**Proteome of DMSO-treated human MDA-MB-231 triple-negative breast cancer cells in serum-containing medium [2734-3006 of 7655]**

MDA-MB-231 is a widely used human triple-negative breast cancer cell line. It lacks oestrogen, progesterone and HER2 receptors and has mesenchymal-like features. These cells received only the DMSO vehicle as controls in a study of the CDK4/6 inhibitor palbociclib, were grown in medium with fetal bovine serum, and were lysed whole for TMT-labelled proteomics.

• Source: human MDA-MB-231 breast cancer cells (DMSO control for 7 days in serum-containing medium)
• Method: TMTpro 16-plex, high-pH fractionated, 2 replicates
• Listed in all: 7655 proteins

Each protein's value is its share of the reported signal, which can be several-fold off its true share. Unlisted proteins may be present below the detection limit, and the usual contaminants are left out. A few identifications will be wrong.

2734. LPP – Lipoma-preferred partner	84 ppm
2735. ZNF800 – Zinc finger protein 800	84 ppm
2736. MRPL44 – Large ribosomal subunit protein mL44	84 ppm
2737. ISCU – Iron-sulfur cluster assembly enzyme ISCU	84 ppm
2738. ALG5 – Dolichyl-phosphate beta-glucosyltransferase	84 ppm
2739. ACTR1A – Alpha-centractin	84 ppm
2740. ERGIC3 – Endoplasmic reticulum-Golgi intermediate compartment protein 3	84 ppm
2741. B2M – Beta-2-microglobulin	84 ppm
2742. MMP14 – Matrix metalloproteinase-14	84 ppm
2743. POLR3F – DNA-directed RNA polymerase III subunit RPC6	83 ppm
2744. SRP19 – Signal recognition particle 19 kDa protein	83 ppm
2745. TIMM9 – Mitochondrial import inner membrane translocase subunit Tim9	83 ppm
2746. GNAI2 – Guanine nucleotide-binding protein G(i) subunit alpha-2	83 ppm
2747. AKAP12 – A-kinase anchor protein 12	83 ppm
2748. MMUT – Methylmalonyl-CoA mutase, mitochondrial	83 ppm
2749. DHX37 – Probable ATP-dependent RNA helicase DHX37	83 ppm
2750. SUZ12 – Polycomb protein SUZ12	83 ppm
2751. ACAA1 – 3-ketoacyl-CoA thiolase, peroxisomal	83 ppm
2752. ISG20L2 – Interferon-stimulated 20 kDa exonuclease-like 2	83 ppm
2753. GALK1 – Galactokinase	83 ppm
2754. KHDRBS3 – KH domain-containing, RNA-binding, signal transduction-associated protein 3	83 ppm
2755. ADPRS – ADP-ribosylhydrolase ARH3	83 ppm
2756. TRAF2 – TNF receptor-associated factor 2	83 ppm
2757. PRPSAP1 – Phosphoribosyl pyrophosphate synthase-associated protein 1	82 ppm
2758. CWF19L1 – CWF19-like protein 1	82 ppm
2759. STXBP3 – Syntaxin-binding protein 3	82 ppm
2760. TVP23C – Golgi apparatus membrane protein TVP23 homolog C	82 ppm
2761. MEAK7 – MTOR-associated protein MEAK7	82 ppm
2762. SUDS3 – Sin3 histone deacetylase corepressor complex component SDS3	82 ppm
2763. PPM1B – Protein phosphatase 1B	82 ppm
2764. RCSD1 – CapZ-interacting protein	82 ppm
2765. PPP1R21 – Protein phosphatase 1 regulatory subunit 21	82 ppm
2766. BIN1 – Myc box-dependent-interacting protein 1	82 ppm
2767. SCAMP4 – Secretory carrier-associated membrane protein 4	82 ppm
2768. TTC19 – Tetratricopeptide repeat protein 19, mitochondrial	82 ppm
2769. MVK – Mevalonate kinase	82 ppm
2770. UFC1 – Ubiquitin-fold modifier-conjugating enzyme 1	82 ppm
2771. TAP1 – Antigen peptide transporter 1	82 ppm
2772. NECAP2 – Adaptin ear-binding coat-associated protein 2	82 ppm
2773. MPHOSPH6 – M-phase phosphoprotein 6	82 ppm
2774. PNKP – Bifunctional polynucleotide phosphatase/kinase	82 ppm
2775. XRCC1 – DNA repair protein XRCC1	82 ppm
2776. MRPS23 – Small ribosomal subunit protein mS23	82 ppm
2777. NAGK – N-acetyl-D-glucosamine kinase	82 ppm
2778. SMARCA2 – SWI/SNF-related matrix-associated actin-dependent regulator of chromatin subfamily A member 2	82 ppm
2779. CTDSPL2 – CTD small phosphatase-like protein 2	81 ppm
2780. FASTKD5 – FAST kinase domain-containing protein 5, mitochondrial	81 ppm
2781. PPP6R1 – Serine/threonine-protein phosphatase 6 regulatory subunit 1	81 ppm
2782. KIF20A – Kinesin-like protein KIF20A	81 ppm
2783. EXOSC3 – Exosome complex component RRP40	81 ppm
2784. PALS1 – Protein PALS1	81 ppm
2785. CISD2 – CDGSH iron-sulfur domain-containing protein 2	81 ppm
2786. COG5 – Conserved oligomeric Golgi complex subunit 5	81 ppm
2787. CTH – Cystathionine gamma-lyase	81 ppm
2788. PHPT1 – 14 kDa phosphohistidine phosphatase	81 ppm
2789. FDXR – NADPH:adrenodoxin oxidoreductase, mitochondrial	81 ppm
2790. ICAM1 – Intercellular adhesion molecule 1	81 ppm
2791. NDUFS6 – NADH dehydrogenase [ubiquinone] iron-sulfur protein 6, mitochondrial	81 ppm
2792. SLAIN2 – SLAIN motif-containing protein 2	81 ppm
2793. RABGGTB – Geranylgeranyl transferase type-2 subunit beta	81 ppm
2794. INPP5F – Phosphatidylinositide phosphatase SAC2	81 ppm
2795. RPL22L1 – Ribosomal protein eL22-like	81 ppm
2796. UQCRQ – Cytochrome b-c1 complex subunit 8	81 ppm
2797. ACSL1 – Long-chain-fatty-acid--CoA ligase 1	81 ppm
2798. TASOR – Protein TASOR	81 ppm
2799. EHMT2 – Histone-lysine N-methyltransferase EHMT2	81 ppm
2800. LEO1 – RNA polymerase-associated protein LEO1	81 ppm
2801. TCAF1 – TRPM8 channel-associated factor 1	81 ppm
2802. FBXL18 – F-box/LRR-repeat protein 18	81 ppm
2803. THUMPD3 – tRNA (guanine(6)-N(2))-methyltransferase THUMP3	81 ppm
2804. SARS2 – Serine--tRNA ligase, mitochondrial	81 ppm
2805. EMC7 – Endoplasmic reticulum membrane protein complex subunit 7	81 ppm
2806. JAG1 – Protein jagged-1	81 ppm
2807. PRKCI – Protein kinase C iota type	81 ppm
2808. PHC2 – Polyhomeotic-like protein 2	81 ppm
2809. CCZ1B – Vacuolar fusion protein CCZ1 homolog B	81 ppm
2810. CERS2 – Ceramide synthase 2	81 ppm
2811. PIGS – GPI-anchor transamidase component PIGS	81 ppm
2812. RABEP2 – Rab GTPase-binding effector protein 2	81 ppm
2813. CNPY3 – Protein canopy homolog 3	81 ppm
2814. PTRHD1 – Putative peptidyl-tRNA hydrolase PTRHD1	81 ppm
2815. AKT1 – RAC-alpha serine/threonine-protein kinase	80 ppm
2816. NCBP2 – Nuclear cap-binding protein subunit 2	80 ppm
2817. INTS13 – Integrator complex subunit 13	80 ppm
2818. TEX264 – Testis-expressed protein 264	80 ppm
2819. MED8 – Mediator of RNA polymerase II transcription subunit 8	80 ppm
2820. CRYBG3 – Very large A-kinase anchor protein	80 ppm
2821. RABGEF1 – Rab5 GDP/GTP exchange factor	80 ppm
2822. PTPA – Serine/threonine-protein phosphatase 2A activator	80 ppm
2823. SETD2 – Histone-lysine N-methyltransferase SETD2	80 ppm
2824. SRSF5 – Serine/arginine-rich splicing factor 5	80 ppm
2825. PPP1CC – Serine/threonine-protein phosphatase PP1-gamma catalytic subunit	80 ppm
2826. RPS6KA1 – Ribosomal protein S6 kinase alpha-1	80 ppm
2827. SYNJ2BP – Synaptojanin-2-binding protein	80 ppm
2828. ELP3 – Elongator complex protein 3	80 ppm
2829. PAFAH1B2 – Platelet-activating factor acetylhydrolase IB subunit alpha2	80 ppm
2830. CBL – E3 ubiquitin-protein ligase CBL	80 ppm
2831. DUSP12 – Dual specificity protein phosphatase 12	80 ppm
2832. UROD – Uroporphyrinogen decarboxylase	80 ppm
2833. QTRT1 – Queuine tRNA-ribosyltransferase catalytic subunit 1	80 ppm
2834. ACSS2 – Acetyl-coenzyme A synthetase, cytoplasmic	80 ppm
2835. CASK – Peripheral plasma membrane protein CASK	80 ppm
2836. GGA1 – ADP-ribosylation factor-binding protein GGA1	80 ppm
2837. DHX57 – Putative ATP-dependent RNA helicase DHX57	80 ppm
2838. AAMP – Angio-associated migratory cell protein	80 ppm
2839. HIBCH – 3-hydroxyisobutyryl-CoA hydrolase, mitochondrial	80 ppm
2840. GET4 – Golgi to ER traffic protein 4 homolog	80 ppm
2841. CSTF2T – Cleavage stimulation factor subunit 2 tau variant	80 ppm
2842. HSF1 – Heat shock factor protein 1	79 ppm
2843. CSNK1A1 – Casein kinase I isoform alpha	79 ppm
2844. TUT7 – Terminal uridylyltransferase 7	79 ppm
2845. TRMT1L – tRNA (guanine(27)-N(2))-dimethyltransferase	79 ppm
2846. ABT1 – Activator of basal transcription 1	79 ppm
2847. GNL1 – Guanine nucleotide-binding protein-like 1	79 ppm
2848. DHCR24 – Delta(24)-sterol reductase	79 ppm
2849. MRPL46 – Large ribosomal subunit protein mL46	79 ppm
2850. GCDH – Glutaryl-CoA dehydrogenase, mitochondrial	79 ppm
2851. NDUFS4 – NADH dehydrogenase [ubiquinone] iron-sulfur protein 4, mitochondrial	79 ppm
2852. ATP13A1 – Endoplasmic reticulum transmembrane helix translocase	79 ppm
2853. MTR – Methionine synthase	79 ppm
2854. MRPL53 – Large ribosomal subunit protein mL53	79 ppm
2855. POLDIP2 – Polymerase delta-interacting protein 2	79 ppm
2856. HNRNPH2 – Heterogeneous nuclear ribonucleoprotein H2	79 ppm
2857. VPS36 – Vacuolar protein-sorting-associated protein 36	79 ppm
2858. PPP3CA – Protein phosphatase 3 catalytic subunit alpha	79 ppm
2859. PRIM1 – DNA primase small subunit	79 ppm
2860. CHUK – Inhibitor of nuclear factor kappa-B kinase subunit alpha	79 ppm
2861. YRDC – Threonylcarbamoyl-AMP synthase	79 ppm
2862. CCDC9B – Coiled-coil domain-containing protein 9B	79 ppm
2863. TMED4 – Transmembrane emp24 domain-containing protein 4	79 ppm
2864. MRPL17 – Large ribosomal subunit protein bL17m	79 ppm
2865. LMCD1 – LIM and cysteine-rich domains protein 1	79 ppm
2866. ITGB2 – Integrin beta-2	79 ppm
2867. PRPF18 – Pre-mRNA-splicing factor 18	79 ppm
2868. CDYL – Chromodomain Y-like protein	78 ppm
2869. KPNA6 – Importin subunit alpha-7	78 ppm
2870. DCTD – Deoxycytidylate deaminase	78 ppm
2871. CTSZ – Cathepsin Z	78 ppm
2872. HGH1 – Protein HGH1 homolog	78 ppm
2873. GHITM – Growth hormone-inducible transmembrane protein	78 ppm
2874. PSMF1 – Proteasome inhibitor PI31 subunit	78 ppm
2875. CASP8 – Caspase-8	78 ppm
2876. ACYP2 – Acylphosphatase-2	78 ppm
2877. GOLPH3L – Golgi phosphoprotein 3-like	78 ppm
2878. ATAD1 – Outer mitochondrial transmembrane helix translocase	78 ppm
2879. GLYR1 – Cytokine-like nuclear factor N-PAC	78 ppm
2880. STK38 – Serine/threonine-protein kinase 38	78 ppm
2881. THADA – tRNA (32-2'-O)-methyltransferase regulator THADA	78 ppm
2882. TOP3A – DNA topoisomerase 3-alpha	78 ppm
2883. RPL36AL – Ribosomal protein eL42-like	78 ppm
2884. RPLP1 – Large ribosomal subunit protein P1	78 ppm
2885. VPS16 – Vacuolar protein sorting-associated protein 16 homolog	78 ppm
2886. PLAU – Urokinase-type plasminogen activator	78 ppm
2887. ARHGEF12 – Rho guanine nucleotide exchange factor 12	78 ppm
2888. NLRP2 – NACHT, LRR and PYD domains-containing protein 2	78 ppm
2889. TDRD7 – Tudor domain-containing protein 7	78 ppm
2890. PANK4 – 4'-phosphopantetheine phosphatase	77 ppm
2891. SRGAP2 – SLIT-ROBO Rho GTPase-activating protein 2	77 ppm
2892. YKT6 – Synaptobrevin homolog YKT6	77 ppm
2893. ATP6V1G1 – V-type proton ATPase subunit G 1	77 ppm
2894. AJUBA – LIM domain-containing protein ajuba	77 ppm
2895. SLC30A1 – Proton-coupled zinc antiporter SLC30A1	77 ppm
2896. RPP30 – Ribonuclease P protein subunit p30	77 ppm
2897. TBC1D5 – TBC1 domain family member 5	77 ppm
2898. CCND1 – G1/S-specific cyclin-D1	77 ppm
2899. DAZAP1 – DAZ-associated protein 1	77 ppm
2900. MAPK3 – Mitogen-activated protein kinase 3	77 ppm
2901. COMMD9 – COMM domain-containing protein 9	77 ppm
2902. GTF2E1 – General transcription factor IIE subunit 1	77 ppm
2903. RETSAT – All-trans-retinol 13,14-reductase	77 ppm
2904. PDXK – Pyridoxal kinase	77 ppm
2905. AP3M1 – AP-3 complex subunit mu-1	77 ppm
2906. APBB1IP – Amyloid beta A4 precursor protein-binding family B member 1-interacting protein	77 ppm
2907. APPL2 – DCC-interacting protein 13-beta	77 ppm
2908. POLR1D – DNA-directed RNA polymerases I and III subunit RPAC2	77 ppm
2909. PLXNA1 – Plexin-A1	77 ppm
2910. NDUFA10 – NADH dehydrogenase [ubiquinone] 1 alpha subcomplex subunit 10, mitochondrial	77 ppm
2911. TST – Thiosulfate sulfurtransferase	77 ppm
2912. CASP7 – Caspase-7	77 ppm
2913. LANCL2 – LanC-like protein 2	77 ppm
2914. USP11 – Ubiquitin carboxyl-terminal hydrolase 11	77 ppm
2915. ENO2 – Gamma-enolase	77 ppm
2916. SH3BGRL – Adapter SH3BGRL	77 ppm
2917. DHRS7B – Dehydrogenase/reductase SDR family member 7B	77 ppm
2918. TP53I3 – Quinone oxidoreductase PIG3	77 ppm
2919. MSH3 – DNA mismatch repair protein Msh3	77 ppm
2920. RAB21 – Ras-related protein Rab-21	76 ppm
2921. MECP2 – Methyl-CpG-binding protein 2	76 ppm
2922. ABHD14B – Putative protein-lysine deacylase ABHD14B	76 ppm
2923. PAXBP1 – PAX3- and PAX7-binding protein 1	76 ppm
2924. RRP7A – Ribosomal RNA-processing protein 7 homolog A	76 ppm
2925. BCL10 – B-cell lymphoma/leukemia 10	76 ppm
2926. PNISR – Arginine/serine-rich protein PNISR	76 ppm
2927. SYNJ1 – Synaptojanin-1	76 ppm
2928. ATP6V1H – V-type proton ATPase subunit H	76 ppm
2929. CDC16 – Cell division cycle protein 16 homolog	76 ppm
2930. MAP2K4 – Dual specificity mitogen-activated protein kinase kinase 4	76 ppm
2931. DDT – D-dopachrome decarboxylase	76 ppm
2932. GFUS – GDP-L-fucose synthase	76 ppm
2933. POLA1 – DNA polymerase alpha catalytic subunit	76 ppm
2934. NOTCH2 – Neurogenic locus notch homolog protein 2	76 ppm
2935. UBR1 – E3 ubiquitin-protein ligase UBR1	76 ppm
2936. TRA2A – Transformer-2 protein homolog alpha	76 ppm
2937. GTF3C5 – General transcription factor 3C polypeptide 5	76 ppm
2938. CENPE – Centromere-associated protein E	76 ppm
2939. HLA-C – HLA class I histocompatibility antigen, C alpha chain	76 ppm
2940. RPRD2 – Regulation of nuclear pre-mRNA domain-containing protein 2	76 ppm
2941. CHMP7 – Charged multivesicular body protein 7	76 ppm
2942. MINDY3 – Ubiquitin carboxyl-terminal hydrolase MINDY-3	75 ppm
2943. HMCES – Abasic site processing protein HMCES	75 ppm
2944. CYC1 – Cytochrome c1, heme protein, mitochondrial	75 ppm
2945. TP53RK – EKC/KEOPS complex subunit TP53RK	75 ppm
2946. SEPHS1 – Selenide, water dikinase 1	75 ppm
2947. MRPS25 – Small ribosomal subunit protein mS25	75 ppm
2948. EZH2 – Histone-lysine N-methyltransferase EZH2	75 ppm
2949. MIDEAS – Mitotic deacetylase-associated SANT domain protein	75 ppm
2950. TIMM10 – Mitochondrial import inner membrane translocase subunit Tim10	75 ppm
2951. LAMA5 – Laminin subunit alpha-5	75 ppm
2952. ARL2 – ADP-ribosylation factor-like protein 2	75 ppm
2953. CYP51A1 – Lanosterol 14-alpha demethylase	75 ppm
2954. FAM98B – Protein FAM98B	75 ppm
2955. PIBF1 – Progesterone-induced-blocking factor 1	75 ppm
2956. ADD3 – Gamma-adducin	75 ppm
2957. MVD – Diphosphomevalonate decarboxylase	75 ppm
2958. HYI – Putative hydroxypyruvate isomerase	75 ppm
2959. SURF4 – Surfeit locus protein 4	75 ppm
2960. LAMP2 – Lysosome-associated membrane glycoprotein 2	75 ppm
2961. PHLDB1 – Pleckstrin homology-like domain family B member 1	75 ppm
2962. OSBPL1A – Oxysterol-binding protein-related protein 1	75 ppm
2963. HEBP2 – Heme-binding protein 2	74 ppm
2964. PQBP1 – Polyglutamine-binding protein 1	74 ppm
2965. ADAM17 – Disintegrin and metalloproteinase domain-containing protein 17	74 ppm
2966. ITCH – E3 ubiquitin-protein ligase Itchy homolog	74 ppm
2967. PRXL2A – Peroxiredoxin-like 2A	74 ppm
2968. TLN2 – Talin-2	74 ppm
2969. PBXIP1 – Pre-B-cell leukemia transcription factor-interacting protein 1	74 ppm
2970. IMP3 – U3 small nucleolar ribonucleoprotein protein IMP3	74 ppm
2971. PEX19 – Peroxisomal biogenesis factor 19	74 ppm
2972. VPS4A – Vacuolar protein sorting-associated protein 4A	74 ppm
2973. PEX3 – Peroxisomal biogenesis factor 3	74 ppm
2974. VPS28 – Vacuolar protein sorting-associated protein 28 homolog	74 ppm
2975. DEF6 – Differentially expressed in FDCP 6 homolog	74 ppm
2976. VPS18 – Vacuolar protein sorting-associated protein 18 homolog	74 ppm
2977. MYO5A – Unconventional myosin-Va	74 ppm
2978. ARIH1 – E3 ubiquitin-protein ligase ARIH1	74 ppm
2979. CCNH – Cyclin-H	74 ppm
2980. LOXL2 – Lysyl oxidase homolog 2	74 ppm
2981. CYB5B – Cytochrome b5 type B	74 ppm
2982. FAM120B – Constitutive coactivator of peroxisome proliferator-activated receptor gamma	74 ppm
2983. MRPL9 – Large ribosomal subunit protein bL9m	74 ppm
2984. SHMT1 – Serine hydroxymethyltransferase, cytosolic	74 ppm
2985. SHCBP1 – SHC SH2 domain-binding protein 1	74 ppm
2986. MRPL3 – Large ribosomal subunit protein uL3m	74 ppm
2987. NEK7 – Serine/threonine-protein kinase Nek7	74 ppm
2988. PELP1 – Proline-, glutamic acid- and leucine-rich protein 1	74 ppm
2989. TRMT112 – Multifunctional methyltransferase subunit TRM112-like protein	74 ppm
2990. UBAP1 – Ubiquitin-associated protein 1	74 ppm
2991. DCAF8 – DDB1- and CUL4-associated factor 8	74 ppm
2992. ANAPC5 – Anaphase-promoting complex subunit 5	74 ppm
2993. MEPCE – 7SK snRNA methylphosphate capping enzyme	74 ppm
2994. RTKN – Rhotekin	74 ppm
2995. FAM111A – Serine protease FAM111A	74 ppm
2996. PLIN2 – Perilipin-2	74 ppm
2997. TRIM32 – E3 ubiquitin-protein ligase TRIM32	74 ppm
2998. GCLM – Glutamate--cysteine ligase regulatory subunit	73 ppm
2999. ACTR8 – Actin-related protein 8	73 ppm
3000. LNPK – Endoplasmic reticulum junction formation protein lunapark	73 ppm
3001. ZNF830 – Zinc finger protein 830	73 ppm
3002. EIF2AK4 – eIF-2-alpha kinase GCN2	73 ppm
3003. PDCD4 – Programmed cell death protein 4	73 ppm
3004. STIM1 – Stromal interaction molecule 1	73 ppm
3005. CNOT9 – CCR4-NOT transcription complex subunit 9	73 ppm
3006. SLBP – Histone RNA hairpin-binding protein	73 ppm